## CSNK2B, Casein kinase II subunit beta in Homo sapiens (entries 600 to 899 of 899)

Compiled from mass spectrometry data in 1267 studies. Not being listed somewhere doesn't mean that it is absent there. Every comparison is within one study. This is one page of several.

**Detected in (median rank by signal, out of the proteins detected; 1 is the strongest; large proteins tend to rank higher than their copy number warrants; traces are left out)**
* EA.hy926 cells	#2400 of 7900 (2 studies, 1300 to 3600)
* HPAC cells	#1400 of 2400 (3 studies, 1200 to 1600)
* TT cells	#2500 of 8100 (1 study)
* esophageal epithelium	#1400 of 2500 (1 study)
* astrocytes (Homo sapiens with Human immunodeficiency virus 1 with Severe acute respiratory syndrome coronavirus 2)	#2100 of 5600 (1 study)
* medulla oblongata	#1500 of 2900 (1 study)
* NCI-H23 cells	#2000 of 5400 (2 studies, 1500 to 2600)
* pericytes (Homo sapiens with Human immunodeficiency virus 1 with Severe acute respiratory syndrome coronavirus 2)	#2200 of 6500 (1 study)
* pericytes (Homo sapiens with Severe acute respiratory syndrome coronavirus 2)	#2200 of 6500 (1 study)
* nasal epithelium ALI culture	#1800 of 4300 (1 study)
* osteoblasts	#2300 of 7100 (1 study)
* hippocampus	#1800 of 4100 (4 studies, 830 to 2600)
* GP2d cells	#2200 of 6200 (1 study)
* colorectal tumor	#1800 of 4000 (5 studies, 1600 to 2100)
* kidney tubular epithelial cells	#2700 of 9200 (1 study)
* 3D bone model	#1600 of 3300 (1 study)
* blood neutrophils	#1700 of 3800 (9 studies, middle half 1200 to 2100)
* CA1 region of hippocampus	#2100 of 5300 (1 study)
* gingival fibroblasts (Homo sapiens with Human alphaherpesvirus 1)	#2000 of 5200 (1 study)
* thyroid gland	#1800 of 4100 (2 studies, 1300 to 2400)
* MDA-MB-435 cells	#1300 of 2000 (1 study)
* intracellular in epithelial cells (Pseudomonas aeruginosa with Homo sapiens)	#1900 of 4200 (1 study)
* substantia nigra	#2000 of 4800 (3 studies, 980 to 2200)
* Burkitt lymphoma tumor	#2000 of 4900 (1 study)
* breast tumor	#2000 of 4600 (5 studies, 1200 to 3200)
* synovial membrane	#2400 of 7000 (1 study)
* pancreatic tumor epithelium	#1600 of 3200 (1 study)
* T2 cells	#2000 of 4700 (1 study)
* trophectoderm-like cells	#2700 of 8600 (1 study)
* hTERT-BJ-5ta fibroblasts	#1400 of 2300 (1 study)
* adipocytes	#1800 of 3700 (2 studies, 1600 to 1900)
* myoblasts (Homo sapiens with Zika virus)	#1700 of 3300 (1 study)
* fibroblasts (Homo sapiens with Human betaherpesvirus 5)	#2400 of 6900 (1 study)
* HepaRG cells	#1400 of 2200 (2 studies, 1200 to 1500)
* amnion	#1300 of 2100 (1 study)
* embryoid bodies	#2500 of 7200 (1 study)
* iris	#1500 of 2800 (1 study)
* low-grade serous ovarian cancer cells	#1700 of 3400 (1 study)
* adrenal gland	#2200 of 5600 (2 studies, 1700 to 2700)
* ileum	#1700 of 3500 (1 study)
* colon mucosa	#1900 of 4200 (3 studies, 1800 to 2000)
* meningioma	#1400 of 2100 (1 study)
* iPSC-derived astrocytes	#2400 of 6800 (4 studies, 1300 to 3000)
* renal proximal tubular epithelial cells	#2600 of 7500 (1 study)
* MKN cells	#1400 of 2200 (1 study)
* regulatory T cells	#1700 of 3100 (1 study)
* CD3+ T cells	#1700 of 3100 (1 study)
* pancreatic tumor	#2100 of 5100 (2 studies, 1700 to 2600)
* bronchoalveolar lavage fluid	#2000 of 4600 (1 study)
* blastocyst	#2300 of 5800 (1 study)
* urothelial tumoroids	#1900 of 3800 (1 study)
* skin	#2000 of 4200 (6 studies, 1000 to 2300)
* SW480 and SW620 cells	#1800 of 3700 (1 study)
* peripheral blood mononuclear cells	#2400 of 6300 (3 studies, 1900 to 3800)
* urothelial cells	#2600 of 7500 (1 study)
* colon	#2100 of 4600 (4 studies, 1600 to 2900)
* air-liquid interface bronchial epithelial cultures (Homo sapiens with Rhinovirus C)	#1300 of 1900 (1 study)
* hepatocyte spheroids	#1700 of 3100 (1 study)
* rectal cancer	#1900 of 4000 (1 study)
* conventional CD4+ T cells	#1700 of 3000 (1 study)
* urothelial cells (Homo sapiens with BK polyomavirus)	#2700 of 7500 (1 study)
* intestinal epithelial cell monolayers	#2300 of 5500 (1 study)
* renal proximal tubular epithelial cells (Homo sapiens with BK polyomavirus)	#2700 of 7500 (1 study)
* cancer cell lines	#2600 of 6900 (2 studies, 1600 to 3500)
* brown adipocytes	#1700 of 3100 (1 study)
* HSMM-C3 cells	#2000 of 4100 (1 study)
* hepatic stellate cells	#2500 of 6400 (1 study)
* left ventricle	#2200 of 5000 (5 studies, 1800 to 3600)
* CHME3 cells	#1900 of 3800 (1 study)
* skin-derived mast cells	#2000 of 4100 (1 study)
* PC-3 and PC-3M cells	#1600 of 2600 (1 study)
* HFE145 cells	#1500 of 2400 (1 study)
* placenta barrier model	#2600 of 7000 (1 study)
* macrophages	#2000 of 3900 (1 study)
* craniopharyngioma	#1900 of 3600 (1 study)
* germinal vesicle oocytes	#2400 of 6000 (1 study)
* B cells	#2200 of 4900 (2 studies, 1500 to 2900)
* SW1710 cells	#1600 of 2500 (1 study)
* Hep3B2.1-7 cells	#2600 of 6600 (1 study)
* N/TERT-1 keratinocytes	#2600 of 6900 (1 study)
* pancreatic stroma	#2300 of 5300 (1 study)
* monocyte-derived dendritic cells	#1500 of 2100 (1 study)
* paraganglioma	#1900 of 3500 (1 study)
* CD4+ CAR-T cells	#2300 of 5100 (1 study)
* carotid atherosclerotic plaque	#2100 of 4400 (1 study)
* RERF-LC-KJ cells	#1900 of 3300 (1 study)
* RD cells (Homo sapiens with Enterovirus A71)	#1700 of 2600 (1 study)
* iPSC-derived endothelial cells	#2700 of 6700 (1 study)
* midbrain organoids	#1600 of 2500 (1 study)
* Mast97 cells	#3100 of 8700 (1 study)
* UPMM3 cells	#1900 of 3200 (1 study)
* tumor interstitial fluid	#1600 of 2200 (1 study)
* hepatocytes	#2200 of 4500 (5 studies, 1300 to 2900)
* neutrophils	#1800 of 3100 (4 studies, 1100 to 2200)
* MCF7 and T47D cells	#2800 of 7400 (1 study)
* UPMM2 cells	#1800 of 3000 (1 study)
* skin tumor	#2700 of 6500 (1 study)
* MAST109 cells	#3100 of 8700 (1 study)
* SNU-423 cells	#2700 of 6600 (1 study)
* right atrium	#2400 of 5200 (2 studies, 2400 to 2500)
* valve interstitial cells	#2900 of 7600 (1 study)
* proximal tubular epithelial cells	#2700 of 6400 (1 study)
* lymphoblastoid cells	#2000 of 3600 (2 studies, 1500 to 2500)
* testis	#2600 of 5700 (1 study)
* MDA-MB-231-LM2 cells	#2500 of 5600 (1 study)
* left atrium	#2500 of 5300 (1 study)
* pancreatic islets	#2300 of 4700 (3 studies, 2000 to 2800)
* 92-1 cells	#1900 of 2900 (1 study)
* ovarian clear cell carcinoma cells	#2700 of 6100 (1 study)
* CHLA-266 cells	#1800 of 2700 (1 study)
* breast	#2700 of 5900 (3 studies, 1000 to 3700)
* ovarian carcinoma	#2400 of 4400 (1 study)
* KCNR cells	#3300 of 8700 (1 study)
* liver	#2500 of 4900 (14 studies, middle half 1700 to 2800)
* blood platelets	#2000 of 3000 (2 studies, 1300 to 2600)
* oral squamous cell carcinoma	#2400 of 4600 (1 study)
* bone marrow stromal stem cells	#2200 of 3700 (1 study)
* colorectal adenoma	#2600 of 5200 (2 studies, 2100 to 3100)
* femoral artery	#2200 of 3600 (1 study)
* trophectoderm stem cells	#2000 of 3000 (1 study)
* HFFF2 cells	#3000 of 6700 (1 study)
* kidney cortex	#2500 of 4600 (2 studies, 1800 to 3200)
* HLE-B3 cells	#2500 of 4600 (1 study)
* endometrium	#2300 of 4000 (1 study)
* kidney tubulointerstitium	#3000 of 6800 (1 study)
* MEL202 R625G-DEG cells	#3300 of 7900 (1 study)
* iPSC-derived astrocytes (Homo sapiens with JC polyomavirus)	#3300 of 7600 (1 study)
* tumor	#3000 of 6200 (1 study)
* cultured breast cell line	#3200 of 6900 (1 study)
* MCF7-TR cells	#2200 of 3100 (1 study)
* cultured adipocytes	#3000 of 6000 (1 study)
* TIG-3 cells	#3200 of 6700 (1 study)
* heart	#2600 of 4200 (1 study)
* SCC13 cells	#2600 of 4400 (1 study)
* 1BR3-hTERT cells	#3500 of 7400 (1 study)
* peripheral blood leukocytes	#2600 of 4100 (1 study)
* HCCLM3 cells	#3100 of 5800 (1 study)
* pancreatic neuroendocrine neoplasm	#3400 of 7000 (1 study)
* HFF cells infected with parasites (Toxoplasma gondii with Homo sapiens)	#2600 of 4000 (1 study)
* LNCaP AI cells	#3400 of 6700 (1 study)
* patient-derived tumoroids	#3400 of 6600 (1 study)
* stem cell-derived cerebral organoids	#3200 of 5600 (1 study)
* PEO1 cells	#3400 of 6300 (1 study)
* anterior lens capsule	#3300 of 5500 (1 study)
* GSC456 glioblastoma stem cells	#3800 of 7000 (1 study)
* THP-1 macrophages (Homo sapiens with Vaccinia virus)	#3800 of 7200 (1 study)
* luminal progenitor cells	#3500 of 5800 (1 study)
* soleus muscle	#3200 of 4700 (2 studies, 2500 to 4000)
* thoracic aorta	#4600 of 6800 (1 study)
* metastatic pancreatic ductal adenocarcinoma tumor	#4800 of 7000 (1 study)

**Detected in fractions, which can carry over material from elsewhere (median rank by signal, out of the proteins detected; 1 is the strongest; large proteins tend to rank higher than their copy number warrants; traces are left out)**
* A3.01 cells, extracellular vesicles	#140 of 770 (1 study)
* LAPC-4 cells, extracellular vesicles	#380 of 5600 (1 study)
* T-47D cells, extracellular vesicles	#140 of 690 (1 study)
* breast cancer bone metastatic cells, Dact1 condensates	#210 of 1100 (1 study)
* RT4 cells, amyloid fraction	#230 of 1300 (1 study)
* OVCAR-8 cells, cell surface	#230 of 1300 (1 study)
* IMR-90 cells, soluble fraction	#570 of 7100 (1 study)
* U2OS cells, microtubule-enriched residue	#360 of 2800 (1 study)
* Huh7 cells, polysomes	#230 of 1100 (1 study)
* brain, extracellular matrix	#250 of 1200 (1 study)
* SH-SY5Y cells, extracellular neuromelanin-like granules	#310 of 1900 (1 study)
* KE-37 cells, centrosomes	#390 of 3000 (1 study)
* Huh7 cells, polysomes (Homo sapiens with Dengue virus)	#240 of 880 (1 study)
* virions (Human betaherpesvirus 5 with Homo sapiens)	#400 of 2300 (2 studies, 300 to 490)
* HEK293 cells, nucleus	#290 of 1200 (1 study)
* Huh7 cells, polysomes (Homo sapiens with Zika virus)	#270 of 960 (1 study)
* cerebral cortex, microvessels	#700 of 6100 (1 study)
* virions (Zaire ebolavirus with Homo sapiens)	#520 of 3300 (1 study)
* HT-1197 cells, amyloid fraction	#350 of 1500 (1 study)
* Huh7 cells, polysomes (Homo sapiens with Poliovirus)	#290 of 990 (1 study)
* MOLM-14 cells, extracellular vesicles	#500 of 2800 (1 study)
* HEK293 cells, polysome fractions 9-10	#510 of 2900 (1 study)
* HEK293T cells, gel filtration complex fractions	#370 of 1500 (1 study)
* hippocampus, RIPA buffer extract	#620 of 4200 (1 study)
* K562 cells, extracellular vesicles	#340 of 1200 (1 study)
* HEK293T cells, extracellular vesicles	#640 of 4200 (1 study)
* IMR-90 cells, insoluble fraction	#850 of 7300 (1 study)
* NBL-S cells, plasma membrane	#710 of 4800 (1 study)
* naive pluripotent stem cells, chromatin	#770 of 5600 (1 study)
* engineered vascular tissue, ECM-enriched extract (guanidine)	#920 of 7800 (1 study)
* NGP cells, plasma membrane	#780 of 5500 (1 study)
* U2OS cells, nucleus	#600 of 3100 (1 study)
* HEK293 cells, Sarkosyl-soluble fraction	#640 of 3300 (1 study)
* KBM-7 cells, chromatin	#640 of 3200 (1 study)
* MIA PaCa-2 cells, membranes	#540 of 2300 (1 study)
* apoptotic bodies, extracellular vesicles	#550 of 2200 (1 study)
* SK-N-BE(2)-C cells, plasma membrane	#820 of 4900 (1 study)
* Jurkat cells, extracellular vesicles	#760 of 4100 (2 studies, 470 to 1100)
* DOK cells, migrasomes	#580 of 2300 (1 study)
* HEK293 cells, chromatin	#810 of 4500 (1 study)
* HEK293F cells, cytosol	#660 of 2900 (1 study)
* HCT116 cells, nucleus	#730 of 3500 (1 study)
* rhabdomyosarcoma cells, membranes	#830 of 4500 (1 study)
* 16HBE14o- cells, microvesicles	#760 of 3800 (1 study)
* MDA-MB-231 cells, extracellular vesicles	#560 of 2000 (1 study)
* HEK293 cells, cytosol	#760 of 3500 (1 study)
* neuroblastoma xenograft, plasma membrane	#860 of 4400 (1 study)
* A549 cells, late endosomes (Homo sapiens with Influenza A virus)	#1100 of 7200 (1 study)
* HCT116 cells, cytoplasm	#750 of 3200 (1 study)
* HEK293 cells, nucleoplasm	#830 of 4000 (1 study)
* HEK293F cells, nucleus	#970 of 5100 (1 study)
* MDA-MB-231 cells, nucleus	#920 of 4600 (1 study)
* BEAS-2B cells, nucleus	#860 of 3600 (1 study)
* MCF7 cells, extracellular vesicles	#740 of 2600 (1 study)
* NLF cells, plasma membrane	#950 of 4300 (1 study)
* IMR-5 cells, plasma membrane	#980 of 4500 (1 study)
* retina, RIPA buffer extract	#1000 of 4600 (1 study)
* SW480 cells, culture medium	#1100 of 5100 (1 study)
* fibroblasts, cytosol	#1200 of 6100 (1 study)
* MDA-MB-231 cells, cytosol	#1000 of 4200 (1 study)
* fibroblasts, cytosol (Homo sapiens with Murine respirovirus)	#1200 of 5900 (1 study)
* A549 cells, early endosomes (Homo sapiens with Influenza A virus)	#1400 of 7400 (1 study)
* K562 cells, NP-40-soluble fraction	#1200 of 5400 (1 study)
* RPE1 cells, chromatin	#1200 of 4600 (1 study)
* foreskin fibroblasts, nucleus	#1200 of 4500 (1 study)
* SH-SY5Y cells, plasma membrane	#1200 of 4600 (1 study)
* iPSC-derived cardiac fibroblast matrix, decellularized extracellular matrix	#1300 of 5700 (1 study)
* retina, lysis buffer extract	#1200 of 4400 (1 study)
* engineered vascular tissue, soluble extract	#1700 of 8100 (1 study)
* HEK293F cells, cytoplasm	#1500 of 5700 (1 study)
* LS1034 cells, culture medium	#1600 of 5700 (1 study)
* fibroblasts, nucleus	#1800 of 6600 (1 study)
* fibroblasts, nucleus (Homo sapiens with Murine respirovirus)	#1800 of 6600 (1 study)

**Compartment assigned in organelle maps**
* cytosol (UniProt gives nucleus)	U2OS cells, Flp-In 293 cells, HFFF2 cells, HEK293 cells, SGBS adipocytes, THP-1 cells, HaCaT cells, iPSC-CMs, A549 cells
* dense cytosol (UniProt gives nucleus)	MRC-5 cells, fibroblasts

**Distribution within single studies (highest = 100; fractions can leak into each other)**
* biliary tract cancer cell lines 100, endometrium cancer cell lines 78, urinary tract cancer cells 75, esophagus cancer cell lines 73, down to large intestine cancer cell lines 54
* UT-7 cells 100, HEL92.1.7 cells 98, U-937 cells 94, SET-2 cells 94, down to ML-2 cells 40
* 2102Ep cells 100, embryonic stem cells 78, foreskin fibroblasts 35
* fractions of trophectoderm stem cells: nanovesicles 100, extracellular vesicles 50, whole 45
* U2OS cells 100, HCT116 cells 92, HEK293T cells 60, RPE1 cells 51
* HepG2 cells 100, HLE cells 99, HLF cells 87, PH5CH hepatocytes 86, down to SNU-387 cells 45
* AsPC-1 cells 100, MIA PaCa-2 cells 91, PANC-1 cells 81, Panc 10.05 cells 77, down to SW1990 cells 39
* HepG2 cells 100, HLE cells 99, HLF cells 86, PH5CH cells 85, down to SNU-387 cells 44

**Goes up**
* term vs second trimester gestation, in extracellular vesicles isolated from human amniotic fluid: 1.5× (n=6)
* EBV infection (2 days) vs uninfected, in primary B cells isolated from human peripheral blood and cultured: 1.4× (n=3)
* EBV infection (4 days) vs uninfected, in primary B cells isolated from human peripheral blood and cultured: 1.4× (n=3)
* CHIR99021 vs untreated, in concentrated conditioned medium of human bone marrow-derived multipotent stromal cells cultured in serum-free medium: 1.7× (n=4)
* paraquat (100 µM, 24 h) vs untreated, in primary human brain microvascular endothelial cells: 2.2× (n=3)
* SARS-CoV-2 infection (24 h) vs mock, in human Calu-3 cells: 1.3× (n=3)
* FBL knockdown vs scrambled control, 96 h, in cultured human cells: 1.4× (n=3)
* LYSET knockout vs wild type, in lysosomes purified from human HEK293T cells: 1.9× (n=3)
* HNF4A DNA-binding domain deletion vs wild type, at day 9, in hepatic progenitor cells (day 9 of differentiation) derived from human embryonic stem cells: 2.4× (n=4)
* HNF4A DNA-binding domain deletion vs wild type, at day 16, in immature hepatocytes (day 16 of differentiation) derived from human embryonic stem cells: 2.1× (n=4)
* iPSC 201B7 vs parental dermal fibroblasts, in human induced pluripotent stem cells 201B7 vs human dermal fibroblasts HDF1388 in culture: 3.1× (n=3)
* hepatocellular carcinoma tumor vs adjacent non-tumor tissue, in liver tissue from patients with hepatocellular carcinoma: 1.6× (n=124)
* cisplatin-induced drug-resistant cells vs parental, in single human PC3 prostate cancer cells: 2.6× (n=72)
* 48 h after enzymatic dissociation vs undissociated monolayer, in human induced pluripotent stem cell-derived retinal pigment epithelium monolayers: 1.4× (n=3)
* 10 µM TBBPS vs DMSO (8 days), in in vitro differentiated human SGBS adipocytes: 1.9× (n=4)
* 10 µM TCBPS vs DMSO (8 days), in in vitro differentiated human SGBS adipocytes: 1.5× (n=4)
* MZ1-resistant vs parental, in human SUM159 breast cancer cells: 1.5× (n=4)
* TNF plus Smac mimetic plus IDN-6556 (7 h) vs untreated, in culture supernatant of human U937 cells: 1.6× (n=4)

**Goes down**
* interferon alpha (500 U/mL, 16 h) vs untreated, in eGFP-expressing cells, in human A549 cells with doxycycline-induced expression of a V5-tagged protein: 1.6× (n=3)
* bone marrow (immature) reticulocytes vs circulating reticulocytes, in human bone marrow reticulocytes vs human circulating reticulocytes isolated from peripheral blood: quantified only in circulating reticulocytes (n=4)
* day 12 of hepatogenic differentiation vs day 0 undifferentiated, in human induced pluripotent stem cells undergoing hepatogenic differentiation: 2× (n=4)
* day 12 of HC3X differentiation vs day 0 undifferentiated, in human induced pluripotent stem cells undergoing hepatogenic differentiation: 2.3× (n=4)
* day 20 of HC3X differentiation vs day 0 undifferentiated, in human induced pluripotent stem cells undergoing hepatogenic differentiation: 2.7× (n=4)
* PRMT6 knockout vs none, both in JMJD5 knockout cells, in human HepG2 cells: 1.5× (n=3)
* 25 µM mitragynine (24 h) vs DMSO vehicle, in human HT-29 colorectal adenocarcinoma cells: quantified only in vehicle control (n=5)
* 50 µM mitragynine (24 h) vs DMSO vehicle, in human HT-29 colorectal adenocarcinoma cells: 3.8× (n=5)
* induced hepatocytes vs iPSCs, both control, in induced hepatocytes differentiated from human iPSCs in culture vs human induced pluripotent stem cells: 1.8× (n=5)
* day 60 vs day 5 of maturation, cTnC D65A mutant, in human iPSC-derived cardiomyocytes: 6× (n=3)
* iPSC-derived endothelial cells (day 21) vs undifferentiated iPSCs, in human iPSC-derived endothelial cells vs human induced pluripotent stem cells: 2× (n=3)
* day 17 of differentiation vs day 0, in human induced pluripotent stem cells differentiated into keratinocytes in culture: 1.6× (n=5)
* 100 nM PTN vs untreated, in human iPSC-derived microglia-like cells: 1.6× (n=4)
* 1000 nM PTN vs untreated, in human iPSC-derived microglia-like cells: 1.6× (n=4)
* day 13 of differentiation vs day 0 iPSCs, in human Ff-I01 iPSCs differentiated into hepatocyte-like cells in 2D culture: 1.4× (n=3)
* day 17 of differentiation vs day 0 iPSCs, in human Ff-I01 iPSCs differentiated into hepatocyte-like cells in 2D culture: 2.2× (n=2)
* day 21 of differentiation vs day 0 iPSCs, in human Ff-I01 iPSCs differentiated into hepatocyte-like cells in 2D culture: 2× (n=3)
* NEDD4 siRNA knockdown vs control siRNA, in human MDA-MB-231 breast cancer cells: 1.4× (n=3)
* palbociclib (7 days) vs DMSO, in serum-containing medium, in human MDA-MB-231 breast cancer cells: 1.4× (n=2)
* palbociclib (7 days) vs DMSO, in serum-free culture medium of human MDA-MB-231 breast cancer cells: 1.3× (n=3)
* 100 nM crenolanib vs DMSO control, in extracellular vesicles secreted by human MOLM-14 acute myeloid leukemia cells: 2.7× (n=3)
* 10 nM crenolanib plus 50 nM HPI-1 vs DMSO control, in extracellular vesicles secreted by human MOLM-14 acute myeloid leukemia cells: 2.2× (n=3)
* day 59 duct-like organoids vs day 13 pancreatic progenitors, in pancreatic cells differentiated in vitro from human embryonic stem cell line HUES8: 1.3× (n=3)
* retinoic acid in 10% FBS for 6 days vs undifferentiated, in human SH-SY5Y neuroblastoma cells: 1.5× (n=3)
* TNF plus cycloheximide (24 h) vs before treatment, in culture supernatant of human THP-1 cells: 2.2× (n=4)

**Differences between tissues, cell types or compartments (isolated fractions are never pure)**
* embryonal carcinoma cells vs foreskin fibroblasts, in Homo sapiens: 3× higher (n=3)
* density fraction 4 (endo-lysosomal-enriched EVs) vs fraction 1 (plasma membrane-enriched EVs), in extracellular vesicles isolated by density gradient from postmortem brain tissue of individuals with Alzheimer's disease: 1.6× higher (n=8)
* isolated cerebral vessels vs bulk cortical tissue, in cortical brain tissue of healthy adult humans: 2.8× higher (n=4)
* nucleus vs cytoplasm in mock-infected cells, in Homo sapiens cultured cells: 2.7× higher (n=4)
* embryonic stem cells vs foreskin fibroblasts, in Homo sapiens: 2.3× higher (n=3)
* fibroblasts vs iPSCs, in Homo sapiens: 1.4× lower (n=3)
* nuclear vs cytoplasmic fraction, mock-infected, in Homo sapiens foreskin fibroblasts: 2.2× higher (n=3)
* HCT116 vs HCT15 cells, both with BSA vehicle, in Homo sapiens: 1.6× higher (n=6)
* nuclear fraction vs cytoplasmic fraction, in Homo sapiens HEK293F cells: 2× higher (n=4)
* HUVECs vs iPSCs, in Homo sapiens: 2× lower (n=3)
* 30,000 g pellet vs 10,000 g pellet, in extracellular vesicles from conditioned medium of human Jurkat cells: 1.8× lower (n=3)
* 100,000 g pellet vs 10,000 g pellet, in extracellular vesicles from conditioned medium of human Jurkat cells: 2.5× lower (n=3)
* liver sinusoidal endothelial cells vs hepatocytes, in Homo sapiens: 2.3× higher (n=3)
* PC3 vs 22RV1 cells, both vehicle controls in full medium, in Homo sapiens: 2.1× lower (n=2)
* SCC-25 cells vs HSC-6 cells, in Homo sapiens: 1.5× higher (n=3)

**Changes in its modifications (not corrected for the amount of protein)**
* K177 ubiquitination (GlyGly-lysine) (P67870): TRAF7 knockdown vs GFP shRNA control, in human meningeal cells derived from primary cells, cultured in vitro: 3× lower (n=3)
* S205 phosphorylation (P67870): 4 days vs 0 min of differentiation, in human pluripotent stem cells differentiating into cerebral organoids: 2.3× lower (n=4)
* S205 phosphorylation (P67870): 8 days vs 0 min of differentiation, in human pluripotent stem cells differentiating into cerebral organoids: 1.9× lower (n=4)
* S209 phosphorylation (P67870): SARS-CoV-2 infection (24 h) vs mock, in human A549-ACE2 cells: 2.1× higher (n=3)
* S209 phosphorylation (P67870): cardiac progenitor cell EVs (30 min) vs PBS, in human HMEC-1 microvascular endothelial cells: 1.7× higher (n=3)
* S209 phosphorylation (P67870): calcium ionophore-derived EVs (30 min) vs PBS, in human HMEC-1 microvascular endothelial cells: 5.1× lower (n=3)
* S209 phosphorylation (P67870): GLP-1 (100 nM) vs buffer with 10 mM glucose, in human pancreatic islets from an organ donor: 18× lower (n=4)
* S209 phosphorylation (P67870): 4 days vs 0 min of differentiation, in human pluripotent stem cells differentiating into cerebral organoids: 2.3× lower (n=4)
* S209 phosphorylation (P67870): 8 days vs 0 min of differentiation, in human pluripotent stem cells differentiating into cerebral organoids: 1.6× lower (n=4)